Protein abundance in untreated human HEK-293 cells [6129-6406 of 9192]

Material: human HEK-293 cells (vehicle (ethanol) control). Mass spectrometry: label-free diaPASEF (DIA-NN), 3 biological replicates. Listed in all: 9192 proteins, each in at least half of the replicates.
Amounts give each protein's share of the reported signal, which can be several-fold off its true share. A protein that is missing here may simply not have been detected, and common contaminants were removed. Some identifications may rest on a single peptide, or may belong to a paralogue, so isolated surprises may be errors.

{"Rank": 6129, "Symbol": "SESN1", "Amount (ppm)": 18, "Seen in": "3/3"}
{"Rank": 6130, "Symbol": "DOCK4", "Amount (ppm)": 18, "Seen in": "3/3"}
{"Rank": 6131, "Symbol": "RDH10", "Amount (ppm)": 18, "Seen in": "3/3"}
{"Rank": 6132, "Symbol": "MEAF6", "Amount (ppm)": 18, "Seen in": "3/3"}
{"Rank": 6133, "Symbol": "SCD", "Amount (ppm)": 18, "Seen in": "3/3"}
{"Rank": 6134, "Symbol": "PVR", "Amount (ppm)": 18, "Seen in": "3/3"}
{"Rank": 6135, "Symbol": "STBD1", "Amount (ppm)": 18, "Seen in": "3/3"}
{"Rank": 6136, "Symbol": "ATF2", "Amount (ppm)": 18, "Seen in": "3/3"}
{"Rank": 6137, "Symbol": "PRKD1", "Amount (ppm)": 18, "Seen in": "3/3"}
{"Rank": 6138, "Symbol": "ZNF250", "Amount (ppm)": 18, "Seen in": "3/3"}
{"Rank": 6139, "Symbol": "ADAT3", "Amount (ppm)": 18, "Seen in": "3/3"}
{"Rank": 6140, "Symbol": "FAM221A", "Amount (ppm)": 18, "Seen in": "3/3"}
{"Rank": 6141, "Symbol": "AKTIP", "Amount (ppm)": 18, "Seen in": "3/3"}
{"Rank": 6142, "Symbol": "CARD19", "Amount (ppm)": 18, "Seen in": "3/3"}
{"Rank": 6143, "Symbol": "PKMYT1", "Amount (ppm)": 18, "Seen in": "3/3"}
{"Rank": 6144, "Symbol": "IFT80", "Amount (ppm)": 18, "Seen in": "3/3"}
{"Rank": 6145, "Symbol": "RNF4", "Amount (ppm)": 18, "Seen in": "3/3"}
{"Rank": 6146, "Symbol": "HTATIP2", "Amount (ppm)": 18, "Seen in": "3/3"}
{"Rank": 6147, "Symbol": "PGK2", "Amount (ppm)": 18, "Seen in": "2/3"}
{"Rank": 6148, "Symbol": "DFFB", "Amount (ppm)": 18, "Seen in": "3/3"}
{"Rank": 6149, "Symbol": "CUL7", "Amount (ppm)": 18, "Seen in": "3/3"}
{"Rank": 6150, "Symbol": "TTF1", "Amount (ppm)": 18, "Seen in": "3/3"}
{"Rank": 6151, "Symbol": "GTF2H5", "Amount (ppm)": 18, "Seen in": "3/3"}
{"Rank": 6152, "Symbol": "IFT43", "Amount (ppm)": 18, "Seen in": "3/3"}
{"Rank": 6153, "Symbol": "TSEN54", "Amount (ppm)": 18, "Seen in": "3/3"}
{"Rank": 6154, "Symbol": "NSMAF", "Amount (ppm)": 18, "Seen in": "3/3"}
{"Rank": 6155, "Symbol": "CLK2", "Amount (ppm)": 18, "Seen in": "3/3"}
{"Rank": 6156, "Symbol": "GPAT3", "Amount (ppm)": 18, "Seen in": "3/3"}
{"Rank": 6157, "Symbol": "CD109", "Amount (ppm)": 18, "Seen in": "3/3"}
{"Rank": 6158, "Symbol": "RANBP17", "Amount (ppm)": 18, "Seen in": "3/3"}
{"Rank": 6159, "Symbol": "PXDN", "Amount (ppm)": 18, "Seen in": "3/3"}
{"Rank": 6160, "Symbol": "ORC1", "Amount (ppm)": 18, "Seen in": "3/3"}
{"Rank": 6161, "Symbol": "USP6", "Amount (ppm)": 18, "Seen in": "3/3"}
{"Rank": 6162, "Symbol": "DNAJC6", "Amount (ppm)": 18, "Seen in": "3/3"}
{"Rank": 6163, "Symbol": "PSEN1", "Amount (ppm)": 18, "Seen in": "3/3"}
{"Rank": 6164, "Symbol": "PLPP3", "Amount (ppm)": 18, "Seen in": "3/3"}
{"Rank": 6165, "Symbol": "TSPY2/TSPY3/TSPY4/…", "Amount (ppm)": 18, "Seen in": "3/3"}
{"Rank": 6166, "Symbol": "MAPK7", "Amount (ppm)": 18, "Seen in": "3/3"}
{"Rank": 6167, "Symbol": "CEP76", "Amount (ppm)": 18, "Seen in": "3/3"}
{"Rank": 6168, "Symbol": "RAD54B", "Amount (ppm)": 18, "Seen in": "3/3"}
{"Rank": 6169, "Symbol": "OSBPL6", "Amount (ppm)": 18, "Seen in": "3/3"}
{"Rank": 6170, "Symbol": "DUSP23", "Amount (ppm)": 18, "Seen in": "3/3"}
{"Rank": 6171, "Symbol": "ARSA", "Amount (ppm)": 18, "Seen in": "3/3"}
{"Rank": 6172, "Symbol": "SH3BP4", "Amount (ppm)": 18, "Seen in": "3/3"}
{"Rank": 6173, "Symbol": "AP5S1", "Amount (ppm)": 18, "Seen in": "3/3"}
{"Rank": 6174, "Symbol": "ARHGAP21", "Amount (ppm)": 18, "Seen in": "3/3"}
{"Rank": 6175, "Symbol": "FNDC3B", "Amount (ppm)": 18, "Seen in": "3/3"}
{"Rank": 6176, "Symbol": "CAMKK2", "Amount (ppm)": 18, "Seen in": "3/3"}
{"Rank": 6177, "Symbol": "ROGDI", "Amount (ppm)": 18, "Seen in": "3/3"}
{"Rank": 6178, "Symbol": "FBXO45", "Amount (ppm)": 18, "Seen in": "3/3"}
{"Rank": 6179, "Symbol": "TTYH3", "Amount (ppm)": 18, "Seen in": "3/3"}
{"Rank": 6180, "Symbol": "POMGNT1", "Amount (ppm)": 18, "Seen in": "3/3"}
{"Rank": 6181, "Symbol": "RGP1", "Amount (ppm)": 18, "Seen in": "3/3"}
{"Rank": 6182, "Symbol": "COL14A1", "Amount (ppm)": 18, "Seen in": "3/3"}
{"Rank": 6183, "Symbol": "FAM177A1", "Amount (ppm)": 18, "Seen in": "3/3"}
{"Rank": 6184, "Symbol": "N4BP2", "Amount (ppm)": 18, "Seen in": "3/3"}
{"Rank": 6185, "Symbol": "SPTBN4", "Amount (ppm)": 18, "Seen in": "3/3"}
{"Rank": 6186, "Symbol": "GLRX2", "Amount (ppm)": 18, "Seen in": "3/3"}
{"Rank": 6187, "Symbol": "GMIP", "Amount (ppm)": 18, "Seen in": "3/3"}
{"Rank": 6188, "Symbol": "FARP2", "Amount (ppm)": 18, "Seen in": "3/3"}
{"Rank": 6189, "Symbol": "ALKBH8", "Amount (ppm)": 18, "Seen in": "3/3"}
{"Rank": 6190, "Symbol": "ITGA1", "Amount (ppm)": 18, "Seen in": "3/3"}
{"Rank": 6191, "Symbol": "HOMER2", "Amount (ppm)": 18, "Seen in": "3/3"}
{"Rank": 6192, "Symbol": "CCDC91", "Amount (ppm)": 18, "Seen in": "3/3"}
{"Rank": 6193, "Symbol": "GSTA4", "Amount (ppm)": 18, "Seen in": "3/3"}
{"Rank": 6194, "Symbol": "TMEM63B", "Amount (ppm)": 18, "Seen in": "3/3"}
{"Rank": 6195, "Symbol": "PCIF1", "Amount (ppm)": 18, "Seen in": "3/3"}
{"Rank": 6196, "Symbol": "DIP2A", "Amount (ppm)": 18, "Seen in": "3/3"}
{"Rank": 6197, "Symbol": "SMARCD3", "Amount (ppm)": 18, "Seen in": "3/3"}
{"Rank": 6198, "Symbol": "ACAD10", "Amount (ppm)": 18, "Seen in": "3/3"}
{"Rank": 6199, "Symbol": "ADARB1", "Amount (ppm)": 18, "Seen in": "3/3"}
{"Rank": 6200, "Symbol": "KBTBD2", "Amount (ppm)": 18, "Seen in": "3/3"}
{"Rank": 6201, "Symbol": "FTL", "Amount (ppm)": 18, "Seen in": "3/3"}
{"Rank": 6202, "Symbol": "CLSPN", "Amount (ppm)": 18, "Seen in": "3/3"}
{"Rank": 6203, "Symbol": "CBLB", "Amount (ppm)": 18, "Seen in": "3/3"}
{"Rank": 6204, "Symbol": "INO80", "Amount (ppm)": 18, "Seen in": "3/3"}
{"Rank": 6205, "Symbol": "BRWD1", "Amount (ppm)": 17, "Seen in": "3/3"}
{"Rank": 6206, "Symbol": "MTURN", "Amount (ppm)": 17, "Seen in": "3/3"}
{"Rank": 6207, "Symbol": "PYROXD1", "Amount (ppm)": 17, "Seen in": "3/3"}
{"Rank": 6208, "Symbol": "TBC1D24", "Amount (ppm)": 17, "Seen in": "3/3"}
{"Rank": 6209, "Symbol": "AKIRIN2", "Amount (ppm)": 17, "Seen in": "3/3"}
{"Rank": 6210, "Symbol": "PDCL", "Amount (ppm)": 17, "Seen in": "3/3"}
{"Rank": 6211, "Symbol": "SCD5", "Amount (ppm)": 17, "Seen in": "3/3"}
{"Rank": 6212, "Symbol": "R3HDM4", "Amount (ppm)": 17, "Seen in": "3/3"}
{"Rank": 6213, "Symbol": "USE1", "Amount (ppm)": 17, "Seen in": "3/3"}
{"Rank": 6214, "Symbol": "GGACT", "Amount (ppm)": 17, "Seen in": "3/3"}
{"Rank": 6215, "Symbol": "ITFG2", "Amount (ppm)": 17, "Seen in": "3/3"}
{"Rank": 6216, "Symbol": "ZNF625", "Amount (ppm)": 17, "Seen in": "3/3"}
{"Rank": 6217, "Symbol": "IFT20", "Amount (ppm)": 17, "Seen in": "3/3"}
{"Rank": 6218, "Symbol": "MARF1", "Amount (ppm)": 17, "Seen in": "3/3"}
{"Rank": 6219, "Symbol": "DUSP11", "Amount (ppm)": 17, "Seen in": "3/3"}
{"Rank": 6220, "Symbol": "TWNK", "Amount (ppm)": 17, "Seen in": "3/3"}
{"Rank": 6221, "Symbol": "TDRD3", "Amount (ppm)": 17, "Seen in": "3/3"}
{"Rank": 6222, "Symbol": "CYBA", "Amount (ppm)": 17, "Seen in": "2/3"}
{"Rank": 6223, "Symbol": "PBXIP1", "Amount (ppm)": 17, "Seen in": "3/3"}
{"Rank": 6224, "Symbol": "ZNF581", "Amount (ppm)": 17, "Seen in": "3/3"}
{"Rank": 6225, "Symbol": "CCDC8", "Amount (ppm)": 17, "Seen in": "3/3"}
{"Rank": 6226, "Symbol": "PPP4R3B", "Amount (ppm)": 17, "Seen in": "3/3"}
{"Rank": 6227, "Symbol": "C3orf38", "Amount (ppm)": 17, "Seen in": "3/3"}
{"Rank": 6228, "Symbol": "USP38", "Amount (ppm)": 17, "Seen in": "3/3"}
{"Rank": 6229, "Symbol": "NAAA", "Amount (ppm)": 17, "Seen in": "3/3"}
{"Rank": 6230, "Symbol": "USF2", "Amount (ppm)": 17, "Seen in": "3/3"}
{"Rank": 6231, "Symbol": "FANCA", "Amount (ppm)": 17, "Seen in": "3/3"}
{"Rank": 6232, "Symbol": "PAN3", "Amount (ppm)": 17, "Seen in": "3/3"}
{"Rank": 6233, "Symbol": "METTL25", "Amount (ppm)": 17, "Seen in": "3/3"}
{"Rank": 6234, "Symbol": "TYW1", "Amount (ppm)": 17, "Seen in": "3/3"}
{"Rank": 6235, "Symbol": "LSM11", "Amount (ppm)": 17, "Seen in": "3/3"}
{"Rank": 6236, "Symbol": "MEIOC", "Amount (ppm)": 17, "Seen in": "3/3"}
{"Rank": 6237, "Symbol": "CHN1", "Amount (ppm)": 17, "Seen in": "3/3"}
{"Rank": 6238, "Symbol": "BCL9", "Amount (ppm)": 17, "Seen in": "3/3"}
{"Rank": 6239, "Symbol": "MAGI1", "Amount (ppm)": 17, "Seen in": "3/3"}
{"Rank": 6240, "Symbol": "MBTPS2", "Amount (ppm)": 17, "Seen in": "3/3"}
{"Rank": 6241, "Symbol": "GATA6", "Amount (ppm)": 17, "Seen in": "3/3"}
{"Rank": 6242, "Symbol": "FZD6", "Amount (ppm)": 17, "Seen in": "3/3"}
{"Rank": 6243, "Symbol": "SKA2", "Amount (ppm)": 17, "Seen in": "3/3"}
{"Rank": 6244, "Symbol": "NUDT15", "Amount (ppm)": 17, "Seen in": "3/3"}
{"Rank": 6245, "Symbol": "LDLRAP1", "Amount (ppm)": 17, "Seen in": "3/3"}
{"Rank": 6246, "Symbol": "FSTL1", "Amount (ppm)": 17, "Seen in": "3/3"}
{"Rank": 6247, "Symbol": "CASP9", "Amount (ppm)": 17, "Seen in": "3/3"}
{"Rank": 6248, "Symbol": "TNS3", "Amount (ppm)": 17, "Seen in": "3/3"}
{"Rank": 6249, "Symbol": "PDZD8", "Amount (ppm)": 17, "Seen in": "3/3"}
{"Rank": 6250, "Symbol": "KANK2", "Amount (ppm)": 17, "Seen in": "3/3"}
{"Rank": 6251, "Symbol": "CMTM6", "Amount (ppm)": 17, "Seen in": "3/3"}
{"Rank": 6252, "Symbol": "CORO2A", "Amount (ppm)": 17, "Seen in": "3/3"}
{"Rank": 6253, "Symbol": "ZCCHC9", "Amount (ppm)": 17, "Seen in": "3/3"}
{"Rank": 6254, "Symbol": "NDUFAF5", "Amount (ppm)": 17, "Seen in": "3/3"}
{"Rank": 6255, "Symbol": "POFUT2", "Amount (ppm)": 17, "Seen in": "3/3"}
{"Rank": 6256, "Symbol": "MAP3K6", "Amount (ppm)": 17, "Seen in": "3/3"}
{"Rank": 6257, "Symbol": "NR3C1", "Amount (ppm)": 17, "Seen in": "3/3"}
{"Rank": 6258, "Symbol": "INPP5E", "Amount (ppm)": 17, "Seen in": "3/3"}
{"Rank": 6259, "Symbol": "NPRL3", "Amount (ppm)": 17, "Seen in": "3/3"}
{"Rank": 6260, "Symbol": "BCL2L12", "Amount (ppm)": 17, "Seen in": "3/3"}
{"Rank": 6261, "Symbol": "GPS2", "Amount (ppm)": 17, "Seen in": "3/3"}
{"Rank": 6262, "Symbol": "SLC7A2", "Amount (ppm)": 17, "Seen in": "3/3"}
{"Rank": 6263, "Symbol": "SCIN", "Amount (ppm)": 17, "Seen in": "3/3"}
{"Rank": 6264, "Symbol": "TAF1C", "Amount (ppm)": 17, "Seen in": "3/3"}
{"Rank": 6265, "Symbol": "SEPHS2", "Amount (ppm)": 17, "Seen in": "3/3"}
{"Rank": 6266, "Symbol": "NCBP2AS2", "Amount (ppm)": 17, "Seen in": "3/3"}
{"Rank": 6267, "Symbol": "MEX3A", "Amount (ppm)": 17, "Seen in": "3/3"}
{"Rank": 6268, "Symbol": "MPC1", "Amount (ppm)": 17, "Seen in": "3/3"}
{"Rank": 6269, "Symbol": "DPP8", "Amount (ppm)": 17, "Seen in": "3/3"}
{"Rank": 6270, "Symbol": "UEVLD", "Amount (ppm)": 17, "Seen in": "3/3"}
{"Rank": 6271, "Symbol": "TYMP", "Amount (ppm)": 17, "Seen in": "3/3"}
{"Rank": 6272, "Symbol": "TIAM1", "Amount (ppm)": 17, "Seen in": "3/3"}
{"Rank": 6273, "Symbol": "INO80C", "Amount (ppm)": 17, "Seen in": "3/3"}
{"Rank": 6274, "Symbol": "NQO2", "Amount (ppm)": 17, "Seen in": "3/3"}
{"Rank": 6275, "Symbol": "ANKRD13D", "Amount (ppm)": 17, "Seen in": "3/3"}
{"Rank": 6276, "Symbol": "CEP20", "Amount (ppm)": 17, "Seen in": "3/3"}
{"Rank": 6277, "Symbol": "PIK3R1", "Amount (ppm)": 17, "Seen in": "3/3"}
{"Rank": 6278, "Symbol": "ZNF22", "Amount (ppm)": 17, "Seen in": "3/3"}
{"Rank": 6279, "Symbol": "ARHGAP29", "Amount (ppm)": 17, "Seen in": "3/3"}
{"Rank": 6280, "Symbol": "SP100", "Amount (ppm)": 17, "Seen in": "3/3"}
{"Rank": 6281, "Symbol": "ZFYVE26", "Amount (ppm)": 17, "Seen in": "3/3"}
{"Rank": 6282, "Symbol": "SPPL3", "Amount (ppm)": 17, "Seen in": "3/3"}
{"Rank": 6283, "Symbol": "HERC1", "Amount (ppm)": 17, "Seen in": "3/3"}
{"Rank": 6284, "Symbol": "UBXN8", "Amount (ppm)": 17, "Seen in": "3/3"}
{"Rank": 6285, "Symbol": "GPBP1", "Amount (ppm)": 17, "Seen in": "3/3"}
{"Rank": 6286, "Symbol": "UVRAG", "Amount (ppm)": 17, "Seen in": "3/3"}
{"Rank": 6287, "Symbol": "PRDM2", "Amount (ppm)": 17, "Seen in": "3/3"}
{"Rank": 6288, "Symbol": "BECN1", "Amount (ppm)": 17, "Seen in": "3/3"}
{"Rank": 6289, "Symbol": "FITM2", "Amount (ppm)": 17, "Seen in": "3/3"}
{"Rank": 6290, "Symbol": "HS6ST2", "Amount (ppm)": 17, "Seen in": "3/3"}
{"Rank": 6291, "Symbol": "PMM1", "Amount (ppm)": 17, "Seen in": "3/3"}
{"Rank": 6292, "Symbol": "CENPO", "Amount (ppm)": 17, "Seen in": "3/3"}
{"Rank": 6293, "Symbol": "EMC6", "Amount (ppm)": 17, "Seen in": "3/3"}
{"Rank": 6294, "Symbol": "LACTB", "Amount (ppm)": 17, "Seen in": "3/3"}
{"Rank": 6295, "Symbol": "HOMEZ", "Amount (ppm)": 17, "Seen in": "3/3"}
{"Rank": 6296, "Symbol": "ARSB", "Amount (ppm)": 17, "Seen in": "3/3"}
{"Rank": 6297, "Symbol": "TRAF3", "Amount (ppm)": 17, "Seen in": "3/3"}
{"Rank": 6298, "Symbol": "RTN4IP1", "Amount (ppm)": 17, "Seen in": "3/3"}
{"Rank": 6299, "Symbol": "ARSK", "Amount (ppm)": 17, "Seen in": "3/3"}
{"Rank": 6300, "Symbol": "USP40", "Amount (ppm)": 17, "Seen in": "3/3"}
{"Rank": 6301, "Symbol": "TUT1", "Amount (ppm)": 17, "Seen in": "3/3"}
{"Rank": 6302, "Symbol": "EGFL7", "Amount (ppm)": 17, "Seen in": "3/3"}
{"Rank": 6303, "Symbol": "SMIM8", "Amount (ppm)": 17, "Seen in": "3/3"}
{"Rank": 6304, "Symbol": "TEX2", "Amount (ppm)": 17, "Seen in": "3/3"}
{"Rank": 6305, "Symbol": "ZNF586", "Amount (ppm)": 17, "Seen in": "3/3"}
{"Rank": 6306, "Symbol": "DCAF6", "Amount (ppm)": 17, "Seen in": "3/3"}
{"Rank": 6307, "Symbol": "KCTD9", "Amount (ppm)": 17, "Seen in": "3/3"}
{"Rank": 6308, "Symbol": "WDFY3", "Amount (ppm)": 17, "Seen in": "3/3"}
{"Rank": 6309, "Symbol": "STX2", "Amount (ppm)": 17, "Seen in": "3/3"}
{"Rank": 6310, "Symbol": "COQ4", "Amount (ppm)": 17, "Seen in": "3/3"}
{"Rank": 6311, "Symbol": "SCAPER", "Amount (ppm)": 17, "Seen in": "3/3"}
{"Rank": 6312, "Symbol": "LMTK2", "Amount (ppm)": 17, "Seen in": "3/3"}
{"Rank": 6313, "Symbol": "RAD51AP1", "Amount (ppm)": 17, "Seen in": "3/3"}
{"Rank": 6314, "Symbol": "STXBP6", "Amount (ppm)": 17, "Seen in": "3/3"}
{"Rank": 6315, "Symbol": "ATP8A1", "Amount (ppm)": 17, "Seen in": "3/3"}
{"Rank": 6316, "Symbol": "STAT6", "Amount (ppm)": 17, "Seen in": "3/3"}
{"Rank": 6317, "Symbol": "ROR1", "Amount (ppm)": 17, "Seen in": "3/3"}
{"Rank": 6318, "Symbol": "MYBL2", "Amount (ppm)": 17, "Seen in": "3/3"}
{"Rank": 6319, "Symbol": "TCF3", "Amount (ppm)": 17, "Seen in": "3/3"}
{"Rank": 6320, "Symbol": "PHF12", "Amount (ppm)": 17, "Seen in": "3/3"}
{"Rank": 6321, "Symbol": "C2orf76", "Amount (ppm)": 17, "Seen in": "3/3"}
{"Rank": 6322, "Symbol": "SLC6A6", "Amount (ppm)": 17, "Seen in": "3/3"}
{"Rank": 6323, "Symbol": "VMA22", "Amount (ppm)": 17, "Seen in": "3/3"}
{"Rank": 6324, "Symbol": "NBEAL1", "Amount (ppm)": 17, "Seen in": "3/3"}
{"Rank": 6325, "Symbol": "LRRC7", "Amount (ppm)": 17, "Seen in": "3/3"}
{"Rank": 6326, "Symbol": "CLN3", "Amount (ppm)": 17, "Seen in": "3/3"}
{"Rank": 6327, "Symbol": "NUS1", "Amount (ppm)": 17, "Seen in": "3/3"}
{"Rank": 6328, "Symbol": "LBH", "Amount (ppm)": 17, "Seen in": "3/3"}
{"Rank": 6329, "Symbol": "KANSL2", "Amount (ppm)": 17, "Seen in": "3/3"}
{"Rank": 6330, "Symbol": "PHF21A", "Amount (ppm)": 17, "Seen in": "3/3"}
{"Rank": 6331, "Symbol": "EPDR1", "Amount (ppm)": 17, "Seen in": "3/3"}
{"Rank": 6332, "Symbol": "RASA3", "Amount (ppm)": 17, "Seen in": "3/3"}
{"Rank": 6333, "Symbol": "MAPKAP1", "Amount (ppm)": 17, "Seen in": "3/3"}
{"Rank": 6334, "Symbol": "CCDC167", "Amount (ppm)": 17, "Seen in": "3/3"}
{"Rank": 6335, "Symbol": "PITX1", "Amount (ppm)": 17, "Seen in": "3/3"}
{"Rank": 6336, "Symbol": "ZNF618", "Amount (ppm)": 17, "Seen in": "3/3"}
{"Rank": 6337, "Symbol": "NME6", "Amount (ppm)": 17, "Seen in": "3/3"}
{"Rank": 6338, "Symbol": "C15orf61", "Amount (ppm)": 16, "Seen in": "3/3"}
{"Rank": 6339, "Symbol": "ARNT", "Amount (ppm)": 16, "Seen in": "3/3"}
{"Rank": 6340, "Symbol": "SNRNP48", "Amount (ppm)": 16, "Seen in": "3/3"}
{"Rank": 6341, "Symbol": "STPG3", "Amount (ppm)": 16, "Seen in": "2/3"}
{"Rank": 6342, "Symbol": "C2orf69", "Amount (ppm)": 16, "Seen in": "3/3"}
{"Rank": 6343, "Symbol": "NCOA3", "Amount (ppm)": 16, "Seen in": "3/3"}
{"Rank": 6344, "Symbol": "MSRB3", "Amount (ppm)": 16, "Seen in": "3/3"}
{"Rank": 6345, "Symbol": "HID1", "Amount (ppm)": 16, "Seen in": "3/3"}
{"Rank": 6346, "Symbol": "EXTL3", "Amount (ppm)": 16, "Seen in": "3/3"}
{"Rank": 6347, "Symbol": "CCNT2", "Amount (ppm)": 16, "Seen in": "3/3"}
{"Rank": 6348, "Symbol": "RNASEH1", "Amount (ppm)": 16, "Seen in": "3/3"}
{"Rank": 6349, "Symbol": "CERS5", "Amount (ppm)": 16, "Seen in": "3/3"}
{"Rank": 6350, "Symbol": "SYDE1", "Amount (ppm)": 16, "Seen in": "3/3"}
{"Rank": 6351, "Symbol": "BCORL1", "Amount (ppm)": 16, "Seen in": "3/3"}
{"Rank": 6352, "Symbol": "ZCRB1", "Amount (ppm)": 16, "Seen in": "3/3"}
{"Rank": 6353, "Symbol": "MAPDA", "Amount (ppm)": 16, "Seen in": "3/3"}
{"Rank": 6354, "Symbol": "GPSM2", "Amount (ppm)": 16, "Seen in": "3/3"}
{"Rank": 6355, "Symbol": "ITGB3BP", "Amount (ppm)": 16, "Seen in": "3/3"}
{"Rank": 6356, "Symbol": "REEP2", "Amount (ppm)": 16, "Seen in": "3/3"}
{"Rank": 6357, "Symbol": "RNASEL", "Amount (ppm)": 16, "Seen in": "3/3"}
{"Rank": 6358, "Symbol": "RAD17", "Amount (ppm)": 16, "Seen in": "3/3"}
{"Rank": 6359, "Symbol": "SRGAP1", "Amount (ppm)": 16, "Seen in": "3/3"}
{"Rank": 6360, "Symbol": "LMBRD2", "Amount (ppm)": 16, "Seen in": "3/3"}
{"Rank": 6361, "Symbol": "GAREM1", "Amount (ppm)": 16, "Seen in": "3/3"}
{"Rank": 6362, "Symbol": "COG3", "Amount (ppm)": 16, "Seen in": "3/3"}
{"Rank": 6363, "Symbol": "SLC35A3", "Amount (ppm)": 16, "Seen in": "3/3"}
{"Rank": 6364, "Symbol": "GAP43", "Amount (ppm)": 16, "Seen in": "3/3"}
{"Rank": 6365, "Symbol": "ATR", "Amount (ppm)": 16, "Seen in": "3/3"}
{"Rank": 6366, "Symbol": "INPP5F", "Amount (ppm)": 16, "Seen in": "3/3"}
{"Rank": 6367, "Symbol": "MAP4K3", "Amount (ppm)": 16, "Seen in": "3/3"}
{"Rank": 6368, "Symbol": "ATG101", "Amount (ppm)": 16, "Seen in": "3/3"}
{"Rank": 6369, "Symbol": "BLTP3A", "Amount (ppm)": 16, "Seen in": "3/3"}
{"Rank": 6370, "Symbol": "GMPR", "Amount (ppm)": 16, "Seen in": "3/3"}
{"Rank": 6371, "Symbol": "FADS1", "Amount (ppm)": 16, "Seen in": "3/3"}
{"Rank": 6372, "Symbol": "PIK3CA", "Amount (ppm)": 16, "Seen in": "3/3"}
{"Rank": 6373, "Symbol": "KLF12", "Amount (ppm)": 16, "Seen in": "3/3"}
{"Rank": 6374, "Symbol": "CHDH", "Amount (ppm)": 16, "Seen in": "3/3"}
{"Rank": 6375, "Symbol": "PIKFYVE", "Amount (ppm)": 16, "Seen in": "3/3"}
{"Rank": 6376, "Symbol": "RBMX2", "Amount (ppm)": 16, "Seen in": "3/3"}
{"Rank": 6377, "Symbol": "NCK2", "Amount (ppm)": 16, "Seen in": "3/3"}
{"Rank": 6378, "Symbol": "PLXNA3", "Amount (ppm)": 16, "Seen in": "3/3"}
{"Rank": 6379, "Symbol": "SELENOW", "Amount (ppm)": 16, "Seen in": "3/3"}
{"Rank": 6380, "Symbol": "SMAD2", "Amount (ppm)": 16, "Seen in": "3/3"}
{"Rank": 6381, "Symbol": "PROSER1", "Amount (ppm)": 16, "Seen in": "3/3"}
{"Rank": 6382, "Symbol": "LCMT2", "Amount (ppm)": 16, "Seen in": "3/3"}
{"Rank": 6383, "Symbol": "ID4", "Amount (ppm)": 16, "Seen in": "3/3"}
{"Rank": 6384, "Symbol": "RGS12", "Amount (ppm)": 16, "Seen in": "3/3"}
{"Rank": 6385, "Symbol": "ZNF280C", "Amount (ppm)": 16, "Seen in": "3/3"}
{"Rank": 6386, "Symbol": "C1orf43", "Amount (ppm)": 16, "Seen in": "3/3"}
{"Rank": 6387, "Symbol": "SH3GL2", "Amount (ppm)": 16, "Seen in": "3/3"}
{"Rank": 6388, "Symbol": "NUFIP1", "Amount (ppm)": 16, "Seen in": "3/3"}
{"Rank": 6389, "Symbol": "TXNDC16", "Amount (ppm)": 16, "Seen in": "3/3"}
{"Rank": 6390, "Symbol": "HPS3", "Amount (ppm)": 16, "Seen in": "3/3"}
{"Rank": 6391, "Symbol": "DMTN", "Amount (ppm)": 16, "Seen in": "3/3"}
{"Rank": 6392, "Symbol": "METTL21A", "Amount (ppm)": 16, "Seen in": "3/3"}
{"Rank": 6393, "Symbol": "MUL1", "Amount (ppm)": 16, "Seen in": "3/3"}
{"Rank": 6394, "Symbol": "GON4L", "Amount (ppm)": 16, "Seen in": "3/3"}
{"Rank": 6395, "Symbol": "OSTM1", "Amount (ppm)": 16, "Seen in": "3/3"}
{"Rank": 6396, "Symbol": "SFXN3", "Amount (ppm)": 16, "Seen in": "3/3"}
{"Rank": 6397, "Symbol": "AFF2", "Amount (ppm)": 16, "Seen in": "3/3"}
{"Rank": 6398, "Symbol": "TCTN3", "Amount (ppm)": 16, "Seen in": "3/3"}
{"Rank": 6399, "Symbol": "MINK1", "Amount (ppm)": 16, "Seen in": "3/3"}
{"Rank": 6400, "Symbol": "FAM234B", "Amount (ppm)": 16, "Seen in": "3/3"}
{"Rank": 6401, "Symbol": "UQCC4", "Amount (ppm)": 16, "Seen in": "3/3"}
{"Rank": 6402, "Symbol": "PIK3R2", "Amount (ppm)": 16, "Seen in": "3/3"}
{"Rank": 6403, "Symbol": "TADA3", "Amount (ppm)": 16, "Seen in": "3/3"}
{"Rank": 6404, "Symbol": "RAB29", "Amount (ppm)": 16, "Seen in": "3/3"}
{"Rank": 6405, "Symbol": "KANSL3", "Amount (ppm)": 16, "Seen in": "3/3"}
{"Rank": 6406, "Symbol": "UBE2J2", "Amount (ppm)": 16, "Seen in": "3/3"}